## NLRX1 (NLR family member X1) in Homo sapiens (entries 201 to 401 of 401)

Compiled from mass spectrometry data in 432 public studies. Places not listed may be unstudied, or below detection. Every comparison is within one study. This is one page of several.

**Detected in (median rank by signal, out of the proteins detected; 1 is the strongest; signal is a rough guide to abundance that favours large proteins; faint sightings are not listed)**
- anterior lens capsule	#3700 of 5500 (1 study)
- lentoid bodies	#4700 of 8700 (1 study)
- differentiated neural progenitor cells	#3900 of 5900 (1 study)
- iPSC-derived endothelial cells	#4200 of 6700 (1 study)
- mesangial cells	#4200 of 6800 (1 study)
- induced pluripotent stem cells	#4500 of 7800 (5 studies, 3200 to 5700)
- LS1034 cells	#4500 of 7900 (1 study)
- cancer cell lines	#4100 of 6600 (1 study)
- LNCaP AI cells	#4200 of 6700 (1 study)
- kidney endothelial cells	#4700 of 8500 (1 study)
- HT-1080 cells	#4700 of 8500 (2 studies, 4200 to 5300)
- placenta barrier model	#4400 of 7200 (1 study)
- articular chondrocytes	#4400 of 7200 (1 study)
- SU.86.86 cells	#4600 of 7900 (1 study)
- TT cells	#4700 of 8100 (1 study)
- EA.hy926 cells	#4600 of 7900 (2 studies)
- iPSC-derived cardiac cells	#4300 of 6800 (1 study)
- microglia	#4400 of 7200 (1 study)
- HMC3 cells	#4700 of 8100 (2 studies, 4600 to 4800)
- SKM-1 cells	#4100 of 6000 (1 study)
- Flp-In T-REx 293 cells	#4800 of 8300 (1 study)
- Hep3B2.1-7 cells	#4300 of 6600 (1 study)
- tumor	#4200 of 6200 (1 study)
- NCI-H2030 cells	#4200 of 6200 (1 study)
- fibroblasts	#4400 of 6800 (1 study)
- MIA PaCa-2 cells	#4500 of 7000 (3 studies, 3700 to 4600)
- colon goblet cells	#4400 of 6800 (1 study)
- liver endothelial cells	#4900 of 8400 (1 study)
- HT-29 cells	#4700 of 7500 (5 studies, 2400 to 5100)
- HUVEC	#5000 of 8500 (3 studies, 3400 to 5300)
- NCI-H1975 cells	#4800 of 7900 (1 study)
- iPSC-derived neural cells	#5000 of 8300 (1 study)
- skin fibroblasts	#4700 of 7300 (2 studies, 3600 to 5700)
- mesenchymal stem cells	#4300 of 6300 (1 study)
- SW620 cells	#4500 of 6800 (3 studies, 4400 to 5300)
- liver metastasis	#4600 of 7000 (1 study)
- iPSC-derived retinal pigment epithelium	#4800 of 7600 (1 study)
- DLD-1 cells	#5200 of 8900 (3 studies, 4600 to 6200)
- A549 cells	#4900 of 7900 (9 studies, middle half 4300 to 5200)
- Jurkat cells	#4900 of 8000 (4 studies, 3900 to 5300)
- dermal fibroblasts	#4700 of 7100 (2 studies, 3900 to 5500)
- GAMG cells	#4600 of 6600 (1 study)
- patient-derived tumoroids	#4600 of 6600 (1 study)
- A549 cells (Homo sapiens with Influenza A virus)	#5300 of 8800 (2 studies, 4700 to 6000)
- OVCAR-3 cells	#5300 of 8700 (2 studies, 4900 to 5700)
- QBI-293 cells	#4800 of 7000 (1 study)
- embryoid bodies	#4900 of 7200 (1 study)
- colorectal tumor	#5800 of 10000 (1 study)
- SH-SY5Y cells	#5300 of 8400 (7 studies, 3800 to 6400)
- SK-MEL-28 cells	#6100 of 11000 (1 study)
- cholangiocytes	#5000 of 7500 (1 study)
- hippocampal graft (Homo sapiens with Mus musculus)	#5100 of 7600 (1 study)
- glioma stem cells	#5400 of 8500 (2 studies, 4800 to 6100)
- iPSC-derived neurons	#5100 of 7500 (2 studies, 4700 to 5500)
- U2OS cells	#5600 of 8700 (3 studies, 4300 to 5600)
- JJN-3 cells	#5500 of 8400 (1 study)
- Huh7 cells	#6300 of 11000 (1 study)
- SK-N-BE(2) cells	#5200 of 7600 (1 study)
- PSN1 cells	#5700 of 8900 (1 study)
- brain endothelial cells	#5600 of 8500 (1 study)
- aortic endothelial cells	#5700 of 8600 (1 study)
- BT-20 cells	#5600 of 8100 (1 study)
- HEK293 Flp-In cells	#5700 of 8400 (1 study)
- foreskin fibroblasts	#5900 of 9000 (1 study)
- 1321N1 cells	#6500 of 11000 (1 study)
- HAP1 cells	#6000 of 9000 (2 studies, 5800 to 6200)
- Merkel cell carcinoma xenograft tumor (Homo sapiens with Mus musculus)	#6700 of 11000 (1 study)
- embryonic stem cells	#6400 of 9300 (2 studies, 6300 to 6600)

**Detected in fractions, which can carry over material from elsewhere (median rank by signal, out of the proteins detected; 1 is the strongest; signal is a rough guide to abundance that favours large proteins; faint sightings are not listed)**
- SH-SY5Y cells, mitochondria	#260 of 3000 (1 study)
- HepG2 cells, mitochondria	#450 of 1700 (1 study)
- retinal pigment epithelium, mitochondria-enriched fraction	#730 of 4100 (1 study)
- RPE1 cells, chromatin	#1200 of 4600 (1 study)
- HEK293F cells, nucleus	#1400 of 5100 (1 study)
- metastatic melanoma tissue, extracellular vesicles	#1700 of 6000 (1 study)
- cerebral cortex, microvessels	#1700 of 6100 (1 study)

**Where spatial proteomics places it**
- mitochondrion	U2OS cells, NCI-H1568 cells, NCI-H1975 cells, NCI-H2009 cells, NCI-H727 cells, Flp-In 293 cells, MRC-5 cells, fibroblasts, liver, HEK293 cells, SGBS adipocytes, THP-1 cells
- mitochondrial membrane	HCC827 cells, MCF7 cells, NCI-H322 cells, U251 cells

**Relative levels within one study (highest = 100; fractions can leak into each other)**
- HCC1187 cells 100, HCC70 cells 82, HCC1937 cells 81, HCC1954 cells 56, down to BT-549 cells 39
- T47D cells 100, SUM149PT cells 66, BT-20 cells 58, CAL-51 cells 56, down to MCF7 cells 39
- MDA-MB-468 cells 100, HCC2157 cells 99, HCC1937 cells 77, MDA-MB-231 cells 64, down to SUM185PE cells 44
- hepatocytes 100, Kupffer cells 32, hepatic stellate cells 19, liver sinusoidal endothelial cells 8
- TOM-1 cells cell surface 100, BEL-1 cells cell surface 31, SUP-B15 cells cell surface 21, BV-173 cells cell surface 16, down to SEM cells cell surface 8
- MM1 cells 100, ME-1 cells 88, KG-1a cells 80, SKM-1 cells 49, down to PLB-985 cells 4
- A375 cells 100, SK-MEL-3 cells 72, SH-4 cells 50, SK-MEL-1 cells 29, down to RPMI-7951 cells 27
- Kasumi-10 cells 100, TALL-104 cells 74, COG-LL-394h cells 73, SUP-B15 cells 68, down to MOLT-4 cells 19
- HEK293T cells 100, CAL-33 cells 95, Jurkat cells 58, SK-N-AS cells 35
- adipocytes 100, stromal vascular fraction 28, white adipose tissue 24
- LNCaP cells 100, HepG2 cells 51, HEK293 cells 42, RKO cells 28, down to K562 cells 10
- fractions of MDA-MB-231 cells: motile vesicles 100, large extracellular vesicles 78, blebbisomes 71, small extracellular vesicles 4

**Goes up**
- human 1BR3-hTERT immortalized fibroblasts | 6 Gy irradiation (48 h) vs untreated, in PBRM1 knockout cells | 1.5× (n=2)
- human A549 lung adenocarcinoma cells | bleomycin (60 ug/mL, 72 h) vs DMSO control | 1.7× (n=5)
- human ASC/TERT1 adipose-derived mesenchymal stem cells carrying an empty vector | osteogenic induction for 14 days vs growth medium (day 0), mock control cells | 2.5× (n=3)
- human bone marrow-derived mesenchymal stromal cells expanded in culture | adipogenic differentiation (14 days) vs undifferentiated | 3.3× (n=5)
- human neocortex-derived neuroepithelial stem cell cultures | 60 days of differentiation vs undifferentiated stem cells | 7.6× (n=3)
- human neocortex-derived neuroepithelial stem cell cultures | 90 days of differentiation vs undifferentiated stem cells | 7.5× (n=3)
- human neocortex-derived neuroepithelial stem cell cultures | 120 days of differentiation vs undifferentiated stem cells | 4.6× (n=2)
- adipocytes differentiated in culture from stromal vascular fraction cells of human subcutaneous adipose tissue | rosiglitazone vs solvent control | 2.1× (n=7)
- pan-cytokeratin-positive keratinocytes laser-microdissected from FFPE skin biopsies of people | DRESS vs healthy skin | 1.8× (n=5)
- pan-cytokeratin-positive keratinocytes laser-microdissected from FFPE skin biopsies of people | toxic epidermal necrolysis vs healthy skin | 1.8× (n=5)
- human GSC456 glioblastoma stem cells | YRDC knockdown vs control knockdown, both in high threonine medium | 1.3× (n=4)
- human HCC827 lung adenocarcinoma cells | gefitinib-resistant HCC827/GR vs parental HCC827 | 2× (n=3)
- human HEK293 wild-type cells | hypoxia (1% O2, 1 week) vs normoxia (21% O2) | 1.5× (n=3)
- human HL-60 acute myeloid leukemia cells | venetoclax-azacitidine resistant subline vs parental | 1.5× (n=4)
- human HMC3 microglial cells | Torin2 (24 h) vs DMSO | 1.7× (n=3)
- human HT29 colorectal cancer cells | PHD2 and GSTP1 double knockout vs control | 1.7× (n=3)
- NP-40-insoluble fraction of human IMR90 lung fibroblasts | replicative senescent vs proliferative | 1.6× (n=4)
- NP-40-soluble fraction of human IMR90 lung fibroblasts | replicative senescent vs proliferative | 1.6× (n=4)
- total lysate of human IMR90 lung fibroblasts | replicative senescent vs proliferative | 1.7× (n=4)
- proliferative early-passage human IMR90 lung fibroblasts | serum starvation (0.01% FBS, 1 day) vs complete medium | 2.2× (n=3)
- human IMR90 lung fibroblasts | replicative senescence vs proliferative, both treated with 8 uM Bortezomib for 4 h | 1.5× (n=4)
- induced hepatocytes differentiated from human iPSCs in culture vs human induced pluripotent stem cells | induced hepatocytes vs iPSCs, both control | 2.5× (n=5)
- H9 human embryonic stem cells differentiating into induced neurons by NGN2 induction | day 2 vs day 0 of neuronal differentiation | 1.3× (n=2)
- H9 human embryonic stem cells differentiating into induced neurons by NGN2 induction | day 4 vs day 0 of neuronal differentiation | 1.5× (n=2)
- human iPSC-derived cardiomyocytes | day 60 vs day 5 of maturation, cTnC D65A mutant | 4.4× (n=3)
- human Ff-I01 iPSCs differentiated into hepatocyte-like cells in 2D culture | day 13 of differentiation vs day 0 iPSCs | 1.5× (n=3)
- human Ff-I01 iPSCs differentiated into hepatocyte-like cells in 2D culture | day 17 of differentiation vs day 0 iPSCs | 2.1× (n=2)
- human jejunal enteroids derived from adult stem cells | apical-out suspension culture vs Matrigel culture, both in differentiation medium for 6 days | 1.9× (n=4)
- human K029A melanoma cells | pitavastatin (24 h) vs DMSO, in BRAF-inhibitor resistant cells | 1.4× (n=3)
- human K029A melanoma cells | chronic BRAF-inhibitor resistant vs parental, both DMSO-treated | 1.4× (n=3)
- human K562 chronic myeloid leukemia cells and their imatinib-resistant derivative ImR | imatinib-resistant ImR vs parental K562, both drug-free | 1.8× (n=4)
- immortalized human KM155C25 skeletal muscle satellite cells | differentiation day 2 (48 h) vs proliferating myoblasts (day -1) | 1.6× (n=3)
- immortalized human KM155C25 skeletal muscle satellite cells | differentiation day 3 (72 h) vs proliferating myoblasts (day -1) | 1.8× (n=3)
- immortalized human KM155C25 skeletal muscle satellite cells | differentiation day 4 (96 h) vs proliferating myoblasts (day -1) | 1.8× (n=3)
- human LNCaP prostate cancer cells vs human RWPE-1 benign prostate epithelial cells | LNCaP prostate cancer cells vs benign RWPE-1 cells, both in MEM | 1.9× (n=3)
- human MDA-MB-231 breast cancer cells | palbociclib (7 days) vs DMSO, in serum-containing medium | 1.5× (n=2)
- human MDA-MB-231 breast cancer cells | palbociclib (7 days) vs DMSO, serum-free medium for the last 24 h | 1.5× (n=3)
- human MHH-ES-1 Ewing sarcoma cells with doxycycline-inducible EWSR1-FLI1 shRNA | doxycycline-induced EWSR1-FLI1 knockdown vs untreated | 2.3× (n=3)
- human MOLM-14 acute myeloid leukemia cells | 100 nM crenolanib vs DMSO control | 1.4× (n=3)
- human OCI-Ly18 diffuse large B cell lymphoma cells | EZH2 inhibitor vs DMSO | 1.8× (n=4)
- human OCI-Ly18 diffuse large B cell lymphoma cells | DOT1L inhibitor plus EZH2 inhibitor vs DMSO | 2.6× (n=4)
- human OCI-Ly8 diffuse large B cell lymphoma cells | DOT1L inhibitor plus EZH2 inhibitor vs DMSO | 1.8× (n=4)
- human PANC-1 pancreatic cancer cells | RMC-7977 (168 h) vs DMSO | 1.6× (n=3)
- human PaTu-8902 pancreatic cancer cells | 500 nM brequinar (7 days) vs DMSO | 1.7× (n=3)
- human PaTu-8902 pancreatic cancer cells | 5 uM brequinar (7 days) vs DMSO | 2× (n=3)
- human PaTu-8988T pancreatic cancer cells | 5 uM brequinar (24 h) vs DMSO | 1.3× (n=3)
- human PC3 prostate cancer cells vs human RWPE-1 benign prostate epithelial cells | PC3 prostate cancer cells vs benign RWPE-1 cells, both in MEM | 2.4× (n=3)
- human ReNcell neural stem cells differentiated into neurons | day 3 vs day 0 of neuronal induction, 2D culture | 1.7× (n=2)
- human ReNcell neural stem cells differentiated into neurons | day 8 vs day 0 of neuronal induction, 2D culture | 2.9× (n=2)
- human ReNcell neural stem cells differentiated into neurons | day 18 vs day 0 of neuronal induction, 2D culture | 3.7× (n=2)
- human ReNcell neural stem cells differentiated into neurons | day 3 vs day 0 of neuronal induction, 3D culture | 1.9× (n=2); this study has 2 more such comparisons
- human SH-SY5Y neuroblastoma cells | differentiated vs undifferentiated, wild type | 1.9× (n=3)
- human SH-SY5Y neuroblastoma cells | differentiation for 10 days vs undifferentiated, wild type | 3× (n=3)
- human SU-DHL-6 diffuse large B cell lymphoma cells | EZH2 inhibitor vs DMSO | 1.5× (n=4)
- human SU-DHL-6 diffuse large B cell lymphoma cells | DOT1L inhibitor plus EZH2 inhibitor vs DMSO | 1.7× (n=4)
- PMA-differentiated human THP-1 macrophages | MVA infection (12 h) vs mock-infected (12 h) | 1.4× (n=2)
- PMA-differentiated human THP-1 macrophages | MVA infection with cytosine arabinoside (12 h) vs mock-infected (12 h) | 1.4× (n=2)
- PMA-differentiated human THP-1 macrophages vs human THP-1 cells | PMA-differentiated M0 macrophages vs undifferentiated THP-1 monocytes | 2.8× (n=3)
- human WaGa Merkel cell carcinoma cells | TA shRNA knockdown vs no knockdown, both with doxycycline for 9 days | 3.4× (n=3)
- human WaGa Merkel cell carcinoma cells | TA shRNA knockdown vs wild type (10 days) | 2.3× (n=3)
- human WI-38 fibroblast cells | aging vs control | 1.8×

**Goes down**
- human A375 melanoma cells | CR-1-31-B (10 nM, 36 h) vs DMSO | 1.6× (n=4)
- primary B cells isolated from human peripheral blood and cultured | EBV infection (2 days) vs uninfected | 1.4× (n=3)
- primary normal human bronchial epithelial cells (NHBE) grown in culture | SARS-CoV-2 infection vs mock, both vehicle-treated | 1.7× (n=6)
- human C3A hepatocellular carcinoma cells | 3D culture vs 2D culture | 2.1× (n=3)
- human clear cell renal cell carcinoma (ccRCC) cell line cells | STBD1 siRNA knockdown vs control siRNA | 2.3× (n=3)
- patient-derived GNS166 glioma stem cells cultured as adherent neural stem cell cultures | 5 µM FRB56 vs untreated | 1.6× (n=4)
- human HCT116 colorectal cancer cells | BRG1 knockout after 8 months vs early time point | 1.3× (n=2)
- human HEK293T cells | MLN4924 (2 µM, 24 h) vs DMSO | 1.5× (n=3)
- human HEK293T cells | HBO1 overexpression vs empty vector | quantified only in vector control (n=3)
- human HEK293T cells | miR-34a vs negative control siRNA | 1.3× (n=5)
- human Hep3B hepatoma cells with endogenous PNPLA3 (HiBiT-tagged) | PNPLA3-I148M vs wild-type PNPLA3, both treated with oleic acid for 16 h | 1.3× (n=8)
- human HT-29 colorectal adenocarcinoma cells | 25 µM mitragynine (24 h) vs DMSO vehicle | quantified only in vehicle control (n=5)
- proliferative early-passage human IMR90 lung fibroblasts | hydrogen peroxide (2 h, lysed 24 h later) vs untreated | 1.8× (n=3)
- H9 human embryonic stem cells differentiating into induced neurons by NGN2 induction | day 12 vs day 0 of neuronal differentiation | 1.6× (n=2)
- human KOLF2.1J iPSCs differentiated into neurons in culture | day 10 of neuronal differentiation vs undifferentiated iPSCs | 1.7× (n=5)
- human KOLF2.1J iPSCs differentiated into neurons in culture | day 14 of neuronal differentiation vs undifferentiated iPSCs | 1.9× (n=5)
- human KOLF2.1J iPSCs differentiated into neurons in culture | day 21 of neuronal differentiation vs undifferentiated iPSCs | 1.6× (n=5)
- human KOLF2.1J iPSCs differentiated into neurons in culture | day 28 of neuronal differentiation vs undifferentiated iPSCs | 2.3× (n=5)
- human Ff-I01 iPSCs differentiated into hepatocyte-like cells in 2D culture | day 4 of differentiation vs day 0 iPSCs | 1.5× (n=2)
- human K029A melanoma cells | pitavastatin plus GGPP vs pitavastatin alone, in BRAF-inhibitor resistant cells | 1.3× (n=3)
- liver tissue from patients with hepatocellular carcinoma | hepatocellular carcinoma tumor vs adjacent non-tumor tissue | 2.5× (n=124)
- liver tissue of hepatocellular carcinoma patients | hepatocellular carcinoma tumor vs matched adjacent non-tumor tissue | 1.9× (n=8)
- human MDA-MB-231 triple-negative breast cancer cells | TR-57 (150 nM, 48 h) vs DMSO vehicle | 6× (n=11)
- primary human myotubes differentiated in culture from skeletal muscle myoblasts in serum-free medium | IGF1 supplementation vs none, day 3 of differentiation | 3× (n=4)
- primary human myotubes differentiated in culture from skeletal muscle myoblasts in serum-free medium | IGF1 supplementation vs none, day 5 of differentiation | 2.2× (n=4)
- primary human myotubes differentiated in culture from skeletal muscle myoblasts in serum-free medium | IGF1 supplementation vs none, day 8 of differentiation | 5.6× (n=4)
- primary human myotubes differentiated in culture from skeletal muscle myoblasts in serum-free medium | IGF1 supplementation vs none, day 10 of differentiation | 5.3× (n=4)
- primary human myotubes differentiated in culture from skeletal muscle myoblasts in serum-free medium | day 10 vs day 1 of differentiation, with IGF1 | 1.5× (n=4)
- human pancreatic ductal adenocarcinoma cells | JWJ-01-306 (5 days) vs DMSO | 1.6× (n=3)
- human pancreatic ductal adenocarcinoma cells | sotorasib plus JWJ-01-306 vs sotorasib alone (5 days) | 1.5× (n=3)
- human induced pluripotent stem cell-derived retinal pigment epithelium monolayers | 12 h after enzymatic dissociation vs undissociated monolayer | 1.3× (n=3)
- human induced pluripotent stem cell-derived retinal pigment epithelium monolayers | 48 h after enzymatic dissociation vs undissociated monolayer | 1.6× (n=3)
- human umbilical vein endothelial cells (HUVEC) cultured under flow or static conditions | laminar shear stress vs static | 1.7× (n=4)

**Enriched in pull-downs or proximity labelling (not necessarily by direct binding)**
- immunoprecipitates from human 59M ovarian cancer cells | anti-PP4C vs IgG, control shRNA | quantified only in ctrl PP4C IP (n=3)
- streptavidin pull-downs of biotin-labelled proteins from human HEK293 cells expressing mitochondrial matrix-targeted APEX2 | MTS-APEX2 labelling pull-down vs negative control | quantified only in MTS-APEX2 (n=3)
- pull-downs from the nuclear fraction of DSP-crosslinked human HEK293-F cells | anti-CCT3 IP vs mock IgG IP, nuclear fraction | quantified only in nucleus CCT3 (n=4)
- antibody-guided proximity-labeling pull-downs from human HEK293T cells | anti-SSBP1 antibody vs control IgG | quantified only in SSBP1 antibody (n=3)
- antibody-guided proximity-labeling pull-downs from human HEK293T cells | anti-TOMM20 antibody vs control IgG | 4.4× (n=3)
- anti-His pull-downs from human HEK293T Flp-In T-REx cells after DSP cross-linking and digitonin lysis | AFG3L2-His pull-down vs cells without His-tagged bait | 7.6× (n=4)
- anti-His pull-downs from human HEK293T Flp-In T-REx cells after DSP cross-linking and digitonin lysis | AFG3L2 E408Q-His pull-down vs cells without His-tagged bait | 6.4× (n=4)

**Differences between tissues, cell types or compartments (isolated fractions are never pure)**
- Homo sapiens | primary adipocytes vs stromal vascular fraction | 3.5× higher (n=7)
- Homo sapiens CD4+ T cells | membrane/organelle fraction vs cytosol, resting cells | 3.4× higher (n=3)
- cortical brain tissue of healthy adult humans | isolated cerebral vessels vs bulk cortical tissue | 3.1× higher (n=4)
- laser-microdissected epithelial cells from human fallopian tube lesions and high-grade serous carcinoma | FOXJ1-positive vs FOXJ1-negative epithelium | 1.5× higher (n=25)
- Homo sapiens | hepatic stellate cells vs hepatocytes | 4.7× lower (n=3)
- Homo sapiens | HepG2 cells vs PH5CH hepatocytes | 1.5× higher (n=3)
- Homo sapiens | HUVECs vs iPSCs | 2× higher (n=3)
- Homo sapiens | liver sinusoidal endothelial cells vs hepatocytes | 12× lower (n=3)
- Homo sapiens | low-density vs normal-density neutrophils, both after surgery | 4.7× lower (n=4)
- extracellular vesicles from human MDA-MB-231 breast cancer cells | MoVes vs small EVs | 29× higher (n=3)

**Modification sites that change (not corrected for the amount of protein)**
- S973 phosphorylation (Q86UT6): washed blood platelets from healthy adult volunteers | CRP-XL (10 µg/ml, 5 min) vs resting | 1.4× lower (n=5)